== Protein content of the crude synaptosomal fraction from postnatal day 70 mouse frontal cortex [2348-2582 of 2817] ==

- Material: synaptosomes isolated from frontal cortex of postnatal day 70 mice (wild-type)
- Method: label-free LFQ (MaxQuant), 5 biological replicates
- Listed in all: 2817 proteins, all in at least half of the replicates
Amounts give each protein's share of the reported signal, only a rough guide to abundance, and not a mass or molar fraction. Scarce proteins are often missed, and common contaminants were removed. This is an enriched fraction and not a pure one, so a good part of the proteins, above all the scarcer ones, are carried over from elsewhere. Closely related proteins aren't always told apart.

Kcna4 (Potassium voltage-gated channel subfamily A member 4) [Q61423]: 24 ppm; Ptgr2 (Prostaglandin reductase 2) [Q8VDQ1]: 24 ppm; Neo1 (Neogenin) [P97798]: 24 ppm; Alyref (THO complex subunit 4) [O08583]: 24 ppm; Slc4a3 (Anion exchange protein 3) [P16283]: 24 ppm; Yme1l1 (ATP-dependent zinc metalloprotease YME1L1) [O88967]: 24 ppm; Ampd2 (AMP deaminase 2) [Q9DBT5]: 24 ppm; Spag9 (C-Jun-amino-terminal kinase-interacting protein 4) [Q58A65]: 24 ppm; Mprip (Myosin phosphatase Rho-interacting protein) [P97434]: 24 ppm; Hnrnpul2 (Heterogeneous nuclear ribonucleoprotein U-like protein 2) [Q00PI9]: 24 ppm; Arhgap23 (Rho GTPase-activating protein 23) [Q69ZH9]: 24 ppm; Gfus (GDP-L-fucose synthase) [P23591]: 24 ppm; Stx5 (Syntaxin-5) [Q8K1E0]: 24 ppm; Coasy (Bifunctional coenzyme A synthase) [Q9DBL7]: 24 ppm; Eif6 (Eukaryotic translation initiation factor 6) [O55135]: 24 ppm.
Tapt1 (Transmembrane anterior posterior transformation protein 1) [Q4VBD2]: 24 ppm; Acads (Short-chain specific acyl-CoA dehydrogenase, mitochondrial) [Q07417]: 24 ppm; Arl2 (ADP-ribosylation factor-like protein 2) [Q9D0J4]: 24 ppm; Cpne2 (Copine-2) [P59108]: 23 ppm; Nmt2 (Glycylpeptide N-tetradecanoyltransferase 2) [O70311]: 23 ppm; Gclc (Glutamate--cysteine ligase catalytic subunit) [P97494]: 23 ppm; Pitpnm3 (Membrane-associated phosphatidylinositol transfer protein 3) [Q3UHE1]: 23 ppm; Ythdf1 (YTH domain-containing family protein 1) [P59326]: 23 ppm; Copg1 (Coatomer subunit gamma-1) [Q9QZE5]: 23 ppm; Mrpl3 (Large ribosomal subunit protein uL3m) [Q99N95]: 23 ppm; Cul4b (Cullin-4B) [A2A432]: 23 ppm; Pitpnb (Phosphatidylinositol transfer protein beta isoform) [P53811]: 23 ppm; Rnmt (mRNA cap guanine-N(7) methyltransferase) [Q9D0L8]: 23 ppm; Camsap1 (Calmodulin-regulated spectrin-associated protein 1) [A2AHC3]: 23 ppm; Fgb (Fibrinogen beta chain) [Q8K0E8]: 23 ppm.
Abcf1 (ATP-binding cassette sub-family F member 1) [Q6P542]: 23 ppm; Ccdc22 (Coiled-coil domain-containing protein 22) [Q9JIG7]: 23 ppm; Sbds (Ribosome maturation protein SBDS) [P70122]: 23 ppm; Rcn1 (Reticulocalbin-1) [Q05186]: 23 ppm; Plch2 (1-phosphatidylinositol 4,5-bisphosphate phosphodiesterase eta-2) [A2AP18]: 23 ppm; Snx16 (Sorting nexin-16) [Q8C080]: 23 ppm; Llgl1 (Lethal(2) giant larvae protein homolog 1) [Q80Y17]: 23 ppm; Trpv2 (Transient receptor potential cation channel subfamily V member 2) [Q9WTR1]: 23 ppm; Ankfy1 (Rabankyrin-5) [Q810B6]: 23 ppm; Flad1 (FAD synthase) [Q8R123]: 23 ppm; Itgb1 (Integrin beta-1) [P09055]: 23 ppm; Ube4b (Ubiquitin conjugation factor E4 B) [Q9ES00]: 23 ppm; Ssb (Lupus La protein homolog) [P32067]: 23 ppm; Plcb4 (Phosphoinositide phospholipase C) [Q91UZ1]: 23 ppm; Hpcal1 (Hippocalcin-like protein 1) [P62748]: 23 ppm.
Sec63 (Translocation protein SEC63 homolog) [Q8VHE0]: 23 ppm; Cpped1 (Serine/threonine-protein phosphatase CPPED1) [Q8BFS6]: 23 ppm; Mtss2 (Protein MTSS 2) [Q6P9S0]: 23 ppm; Nt5c2 (Cytosolic purine 5'-nucleotidase) [Q3V1L4]: 23 ppm; Serpini1 (Neuroserpin) [O35684]: 23 ppm; Ptgfrn (Prostaglandin F2 receptor negative regulator) [Q9WV91]: 23 ppm; Acss1 (Acetyl-coenzyme A synthetase 2-like, mitochondrial) [Q99NB1]: 23 ppm; Arl15 (ADP-ribosylation factor-like protein 15) [Q8BGR6]: 23 ppm; Rabgap1 (Rab GTPase-activating protein 1) [A2AWA9]: 23 ppm; Mia3 (Transport and Golgi organization protein 1 homolog) [Q8BI84]: 22 ppm; Gga3 (ADP-ribosylation factor-binding protein GGA3) [Q8BMI3]: 22 ppm; Lnpep (Leucyl-cystinyl aminopeptidase) [Q8C129]: 22 ppm; Pzp (Pregnancy zone protein) [Q61838]: 22 ppm; Mlycd (Malonyl-CoA decarboxylase, mitochondrial) [Q99J39]: 22 ppm; Apex1 (DNA repair nuclease/redox regulator APEX1) [P28352]: 22 ppm.
Prr36 (Proline rich 36) [E9PV26]: 22 ppm; Pcdh10 (OL-protocadherin isoform) [Q925I8]: 22 ppm; Htra2 (Serine protease HTRA2, mitochondrial) [Q9JIY5]: 22 ppm; Tjp2 (Tight junction protein 2) [Q9Z0U1]: 22 ppm; Hdac6 (Protein deacetylase HDAC6) [Q9Z2V5]: 22 ppm; Smpd1 (Sphingomyelin phosphodiesterase) [Q04519]: 22 ppm; Arfgef3 (Brefeldin A-inhibited guanine nucleotide-exchange protein 3) [Q3UGY8]: 22 ppm; Uqcc1 (Ubiquinol-cytochrome c reductase complex assembly factor 1) [Q9CWU6]: 22 ppm; Srsf1 (Serine/arginine-rich splicing factor 1) [Q6PDM2]: 22 ppm; Tmcc2 (Transmembrane and coiled-coil domains protein 2) [Q80W04]: 22 ppm; Fam171b (Protein FAM171B) [Q14CH0]: 22 ppm; Tmem43 (Transmembrane protein 43) [Q9DBS1]: 22 ppm; Api5 (Apoptosis inhibitor 5) [O35841]: 22 ppm; Vps33b (Vacuolar protein sorting-associated protein 33B) [P59016]: 22 ppm; Mrps7 (Small ribosomal subunit protein uS7m) [Q80X85]: 22 ppm.
Dad1 (Dolichyl-diphosphooligosaccharide--protein glycosyltransferase subunit DAD1) [P61804]: 22 ppm; Kng1 (Kininogen-1) [O08677]: 22 ppm; Ftl1 (Ferritin light chain 1) [P29391]: 22 ppm; Atrn (Attractin) [Q9WU60]: 22 ppm; Washc4 (WASH complex subunit 4) [Q3UMB9]: 22 ppm; Wipf2 (WAS/WASL-interacting protein family member 2) [Q6PEV3]: 22 ppm; Fam98a (Protein FAM98A) [Q3TJZ6]: 22 ppm; Mtif2 (Translation initiation factor IF-2, mitochondrial) [Q91YJ5]: 22 ppm; Ythdf3 (YTH domain-containing family protein 3) [Q8BYK6]: 21 ppm; Epha5 (Ephrin type-A receptor 5) [Q60629]: 21 ppm; Atxn2l (Ataxin-2-like protein) [Q7TQH0]: 21 ppm; Cdc42bpa (Serine/threonine-protein kinase MRCK alpha) [Q3UU96]: 21 ppm; Gpsm1 (G-protein-signaling modulator 1) [Q6IR34]: 21 ppm; Fsd1l (FSD1-like protein) [Q8BYN5]: 21 ppm; Dpm1 (Dolichol-phosphate mannosyltransferase subunit 1) [O70152]: 21 ppm.
Gapvd1 (GTPase-activating protein and VPS9 domain-containing protein 1) [Q6PAR5]: 21 ppm; Supv3l1 (ATP-dependent RNA helicase SUPV3L1, mitochondrial) [Q80YD1]: 21 ppm; Extl2 (Exostosin-like 2) [Q9ES89]: 21 ppm; Csnk1a1 (Casein kinase I isoform alpha) [Q8BK63]: 21 ppm; Habp4 (Intracellular hyaluronan-binding protein 4) [Q9JKS5]: 21 ppm; Idi1 (Isopentenyl-diphosphate Delta-isomerase 1) [P58044]: 21 ppm; Shtn1 (Shootin-1) [Q8K2Q9]: 21 ppm; Pspc1 (Paraspeckle component 1) [Q8R326]: 21 ppm; Smarcal1 (SWI/SNF-related matrix-associated actin-dependent regulator of chromatin subfamily A-like protein 1) [Q8BJL0]: 21 ppm; Arhgap39 (Rho GTPase-activating protein 39) [P59281]: 21 ppm; Sec14l2 (SEC14-like protein 2) [Q99J08]: 21 ppm; Grm1 (Metabotropic glutamate receptor 1) [P97772]: 21 ppm; Ppif (Peptidyl-prolyl cis-trans isomerase F, mitochondrial) [Q99KR7]: 21 ppm; Spock2 (Testican-2) [Q9ER58]: 21 ppm; Ppil1 (Peptidyl-prolyl cis-trans isomerase-like 1) [Q9D0W5]: 21 ppm.
Naa15 (N-alpha-acetyltransferase 15, NatA auxiliary subunit) [Q80UM3]: 21 ppm; Dtna (Dystrobrevin alpha) [Q9D2N4]: 21 ppm; Ankmy2 (Ankyrin repeat and MYND domain-containing protein 2) [Q3TPE9]: 21 ppm; Eif2s2 (Eukaryotic translation initiation factor 2 subunit 2) [Q99L45]: 21 ppm; Msi2 (RNA-binding protein Musashi homolog 2) [Q920Q6]: 21 ppm; Nucb1 (Nucleobindin-1) [Q02819]: 21 ppm; Cnn3 (Calponin-3) [Q9DAW9]: 21 ppm; Mrps34 (Small ribosomal subunit protein mS34) [Q9JIK9]: 21 ppm; Evi5l (Ecotropic viral integration site 5 like) [H3BJ67]: 21 ppm; Brinp2 (BMP/retinoic acid-inducible neural-specific protein 2) [Q6DFY8]: 21 ppm; Akap12 (A-kinase anchor protein 12) [Q9WTQ5]: 21 ppm; Rae1 (mRNA export factor) [Q8C570]: 21 ppm; Mvk (Mevalonate kinase) [Q9R008]: 21 ppm; Chn1 (N-chimaerin) [Q91V57]: 20 ppm; Akt1 (RAC-alpha serine/threonine-protein kinase) [P31750]: 20 ppm.
Thrap3 (Thyroid hormone receptor-associated protein 3) [Q569Z6]: 20 ppm; Mrpl37 (Large ribosomal subunit protein mL37) [Q921S7]: 20 ppm; Fxr1 (RNA-binding protein FXR1) [Q61584]: 20 ppm; Nsdhl (Sterol-4-alpha-carboxylate 3-dehydrogenase, decarboxylating) [Q9R1J0]: 20 ppm; Usp15 (Ubiquitin carboxyl-terminal hydrolase 15) [Q8R5H1]: 20 ppm; Nans (N-acetylneuraminate-9-phosphate synthase) [Q99J77]: 20 ppm; Mrps11 (Small ribosomal subunit protein uS11m) [Q9DCA2]: 20 ppm; Cyth2 (Cytohesin-2) [P63034]: 20 ppm; Golga2 (Golgin subfamily A member 2) [Q921M4]: 20 ppm; Carm1 (Histone-arginine methyltransferase CARM1) [Q9WVG6]: 20 ppm; Gba1 (Lysosomal acid glucosylceramidase) [P17439]: 20 ppm; Plxnb2 (Plexin-B2) [B2RXS4]: 20 ppm; Pgap1 (GPI inositol-deacylase) [Q3UUQ7]: 20 ppm; Mboat7 (Membrane-bound acylglycerophosphatidylinositol O-acyltransferase MBOAT7) [Q8CHK3]: 20 ppm; Tamm41 (Phosphatidate cytidylyltransferase, mitochondrial) [Q3TUH1]: 20 ppm.
Aplp2 (Amyloid beta precursor like protein 2) [Q06335]: 20 ppm; Ddhd1 (Phospholipase DDHD1) [Q80YA3]: 20 ppm; Sms (Spermine synthase) [P97355]: 20 ppm; Snrk (SNF-related serine/threonine-protein kinase) [Q8VDU5]: 20 ppm; Psme1 (Proteasome activator complex subunit 1) [P97371]: 20 ppm; Gmpr (GMP reductase 1) [Q9DCZ1]: 20 ppm; S100a16 (Protein S100-A16) [Q9D708]: 20 ppm; Gtf2i (General transcription factor II-I) [Q9ESZ8]: 20 ppm; Arfgap2 (ADP-ribosylation factor GTPase-activating protein 2) [Q99K28]: 20 ppm; Rgs12 (Regulator of G-protein signaling 12) [Q8CGE9]: 20 ppm; Larp4b (La-related protein 4B) [Q6A0A2]: 20 ppm; Plcl1 (Inactive phospholipase C-like protein 1) [Q3USB7]: 20 ppm; Kif3b (Kinesin-like protein KIF3B) [Q61771]: 19 ppm; Rp2 (Protein XRP2) [Q9EPK2]: 19 ppm; Plcg1 (1-phosphatidylinositol 4,5-bisphosphate phosphodiesterase gamma-1) [Q62077]: 19 ppm.
Plpp6 (Polyisoprenoid diphosphate/phosphate phosphohydrolase PLPP6) [Q9D4F2]: 19 ppm; Dyrk1a (Dual specificity tyrosine-phosphorylation-regulated kinase 1A) [Q61214]: 19 ppm; Lsm14b (Protein LSM14 homolog B) [Q8CGC4]: 19 ppm; Acbd3 (Golgi resident protein GCP60) [Q8BMP6]: 19 ppm; Ptpn1 (Tyrosine-protein phosphatase non-receptor type 1) [P35821]: 19 ppm; Atp2c1 (Calcium-transporting ATPase type 2C member 1) [Q80XR2]: 19 ppm; Nudt11/Nudt10 (Diphosphoinositol polyphosphate phosphohydrolase 3-beta) [P0C028]: 19 ppm; Scn4b (Sodium channel regulatory subunit beta-4) [Q7M729]: 19 ppm; Xpnpep3 (Xaa-Pro aminopeptidase 3) [B7ZMP1]: 19 ppm; Aida (Axin interactor, dorsalization-associated protein) [Q8C4Q6]: 19 ppm; Ddx42 (ATP-dependent RNA helicase DDX42) [Q810A7]: 19 ppm; Nono (Non-POU domain-containing octamer-binding protein) [Q99K48]: 19 ppm; Arih2 (E3 ubiquitin-protein ligase ARIH2) [Q9Z1K6]: 19 ppm; Vps25 (Vacuolar protein-sorting-associated protein 25) [Q9CQ80]: 19 ppm; Ecsit (Evolutionarily conserved signaling intermediate in Toll pathway, mitochondrial) [Q9QZH6]: 19 ppm.
Abracl (Costars family protein ABRACL) [Q4KML4]: 19 ppm; Snta1 (Alpha-1-syntrophin) [Q61234]: 19 ppm; Isyna1 (Inositol-3-phosphate synthase 1) [Q9JHU9]: 19 ppm; Tenm2 (Teneurin-2) [Q9WTS5]: 19 ppm; RO60 (RNA-binding protein Ro60) [O08848]: 19 ppm; Slc25a42 (Mitochondrial coenzyme A transporter SLC25A42) [Q8R0Y8]: 19 ppm; Lman2l (VIP36-like protein) [P59481]: 19 ppm; Rpl22l1 (Ribosomal protein eL22-like 1) [Q9D7S7]: 19 ppm; Ruvbl2 (RuvB-like 2) [Q9WTM5]: 18 ppm; Tagln2 (Transgelin-2) [Q9WVA4]: 18 ppm; Adgrl2 (Adhesion G protein-coupled receptor L2) [Q8JZZ7]: 18 ppm; Nrdc (Nardilysin) [Q8BHG1]: 18 ppm; Map2k6 (Dual specificity mitogen-activated protein kinase kinase 6) [P70236]: 18 ppm; Cdc16 (Cell division cycle protein 16 homolog) [Q8R349]: 18 ppm; Naa25 (N-alpha-acetyltransferase 25, NatB auxiliary subunit) [Q8BWZ3]: 18 ppm.
Eif3m (Eukaryotic translation initiation factor 3 subunit M) [Q99JX4]: 18 ppm; Agrn (Agrin) [A2ASQ1]: 18 ppm; Tln1 (Talin-1) [P26039]: 18 ppm; Carhsp1 (Calcium-regulated heat stable protein 1) [Q9CR86]: 18 ppm; Hnrnpll (Heterogeneous nuclear ribonucleoprotein L-like) [Q921F4]: 18 ppm; Atl3 (Atlastin-3) [Q91YH5]: 18 ppm; Lamtor2 (Ragulator complex protein LAMTOR2) [Q9JHS3]: 18 ppm; Lzic (Protein LZIC) [Q8K3C3]: 18 ppm; Camsap2 (Calmodulin-regulated spectrin-associated protein 2) [Q8C1B1]: 18 ppm; Mast1 (Microtubule-associated serine/threonine-protein kinase 1) [Q9R1L5]: 18 ppm; Mest (Mesoderm-specific transcript protein) [Q07646]: 18 ppm; Fam177a1 (Protein FAM177A1) [Q8BR63]: 18 ppm; 2310061I04Rik (RIKEN cDNA 2310061I04 gene) [B8JJ66]: 18 ppm; Ttpal (Alpha-tocopherol transfer protein-like) [Q9D3D0]: 18 ppm; Ruvbl1 (RuvB-like 1) [P60122]: 18 ppm.
Ccdc88a (Girdin) [Q5SNZ0]: 18 ppm; Mrps24 (Small ribosomal subunit protein uS3m) [Q9CQV5]: 18 ppm; Tmem63b (Mechanosensitive cation channel TMEM63B) [Q3TWI9]: 18 ppm; Dmwd (Dystrophia myotonica WD repeat-containing protein) [Q08274]: 18 ppm; Top3b (DNA topoisomerase 3-beta-1) [Q9Z321]: 18 ppm; Atp13a1 (Endoplasmic reticulum transmembrane helix translocase) [Q9EPE9]: 18 ppm; Dhx15 (ATP-dependent RNA helicase DHX15) [O35286]: 18 ppm; Txndc9 (Thioredoxin domain-containing protein 9) [Q9CQ79]: 18 ppm; Mtap (S-methyl-5'-thioadenosine phosphorylase) [Q9CQ65]: 18 ppm; Ubl4a (Ubiquitin-like protein 4A) [P21126]: 17 ppm; Zfyve1 (Zinc finger FYVE domain-containing protein 1) [Q810J8]: 17 ppm; Lmbrd2 (G-protein coupled receptor-associated protein LMBRD2) [Q8C561]: 17 ppm; Clip3 (CAP-Gly domain-containing linker protein 3) [B9EHT4]: 17 ppm; Ephb2 (Ephrin type-B receptor 2) [P54763]: 17 ppm; Tsc1 (Hamartin) [Q9EP53]: 17 ppm.
Mrps5 (Small ribosomal subunit protein uS5m) [Q99N87]: 17 ppm; Prpf19 (Pre-mRNA-processing factor 19) [Q99KP6]: 17 ppm; Dip2c (Dip2c protein) [B2RQ71]: 17 ppm; Fbxo22 (F-box only protein 22) [Q78JE5]: 17 ppm; Camlg (Guided entry of tail-anchored proteins factor CAMLG) [P49070]: 17 ppm; Prmt1 (Protein arginine N-methyltransferase 1) [Q9JIF0]: 17 ppm; Ppp1r13b (Apoptosis-stimulating of p53 protein 1) [Q62415]: 17 ppm; Hectd4 (HECT domain E3 ubiquitin protein ligase 4) [E9Q2E4]: 17 ppm; Cyp2d22 (Cytochrome P450) [Q9JKY7]: 17 ppm; Myl12b/Myl9 (Myosin regulatory light chain 12B) [Q3THE2]: 17 ppm; Ttll12 (Tubulin--tyrosine ligase-like protein 12) [Q3UDE2]: 17 ppm; Eif2a (Eukaryotic translation initiation factor 2A) [Q8BJW6]: 17 ppm; Dnajc7 (DnaJ homolog subfamily C member 7) [Q9QYI3]: 17 ppm; Cpt1c (Palmitoyl thioesterase CPT1C) [Q8BGD5]: 17 ppm; Pfas (Phosphoribosylformylglycinamidine synthase) [Q5SUR0]: 17 ppm.
Ctps1 (CTP synthase 1) [P70698]: 17 ppm; Dtd2 (D-aminoacyl-tRNA deacylase 2) [Q8BHA3]: 17 ppm; Sarm1 (NAD(+) hydrolase SARM1) [Q6PDS3]: 17 ppm; Golgb1 (Golgin B1) [E9QAH1]: 17 ppm; Vps33a (Vacuolar protein sorting-associated protein 33A) [Q9D2N9]: 17 ppm; Fam171a1 (Family with sequence similarity 171, member A1) [A2ATK9]: 17 ppm; Cdc23 (Cell division cycle protein 23 homolog) [Q8BGZ4]: 17 ppm; Serpine2 (Glia-derived nexin) [Q07235]: 17 ppm; Ccdc93 (Coiled-coil domain-containing protein 93) [Q7TQK5]: 17 ppm; Elp3 (Elongator complex protein 3) [Q9CZX0]: 17 ppm.